== Q8W198 – Phosphate transporter, Glycine max ==

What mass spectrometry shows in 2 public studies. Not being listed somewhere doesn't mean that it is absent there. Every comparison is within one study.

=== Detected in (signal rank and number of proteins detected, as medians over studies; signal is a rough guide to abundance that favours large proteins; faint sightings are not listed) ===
  radicle; #290 of 3100 (1 study)
  root; #1700 of 5500 (1 study)

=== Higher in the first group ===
  roots including hypocotyl of 4-day-old soybean seedlings, cultivar Enrei | flooding (2 days) vs non-flooded, in wild type | 2x (n=3)
  roots including hypocotyl of 4-day-old soybean seedlings, flooding-tolerant mutant line | flooding (2 days) vs non-flooded, in mutant line | 1.7x (n=3)